Title: Pleckstrin homology domain-containing family S member 1 (Plekhs1) in Mus musculus

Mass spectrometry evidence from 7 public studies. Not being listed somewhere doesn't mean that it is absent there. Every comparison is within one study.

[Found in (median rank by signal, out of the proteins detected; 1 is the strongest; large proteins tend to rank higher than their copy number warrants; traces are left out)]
pancreatic cancer organoids  rank 2400 of 5100 (1 study)

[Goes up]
24 h starvation vs untreated, in cultured Kras-driven mouse cancer cells (PMXS vector control line): 1.3× (n=3)
ethanol vs untreated, in wild-type cells, in mouse kidney medullary (KM) cells: quantified only in WT EtOH (n=3)

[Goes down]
ZNG1 mutant vs wild type, both with Beng50, in cultured mouse cells with mutant ZNG1 vs cultured mouse cells with wild-type ZNG1: 5.9× (n=4)
heat stress vs control, in mouse RAW264.7 macrophage cells: 1.7× (n=3)
corneal abrasion (18 h) vs basal, in Pax6+/+ mice, in tears of adult female mice: 3.7× (n=5)
corneal abrasion (18 h) vs basal, in Pax6+/- mutant mice, in tears of adult female mice: 3.1× (n=5)
corneal abrasion (18 h) vs basal, in Pax6+/+ mice, in tears of adult male mice: quantified only in Male WT basal (n=5)
corneal abrasion (18 h) vs basal, in Pax6+/- mutant mice, in tears of adult male mice: 1.9× (n=5)

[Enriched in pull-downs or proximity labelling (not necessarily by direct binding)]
Avi-PLEKHS1 pull-down vs untagged control pull-down, Pten wild type, in streptavidin pull-downs from prostate of mice: 6.6× (n=2)
Avi-PLEKHS1 pull-down vs untagged control pull-down, Pten knockout, in streptavidin pull-downs from prostate of mice: 15× (n=3)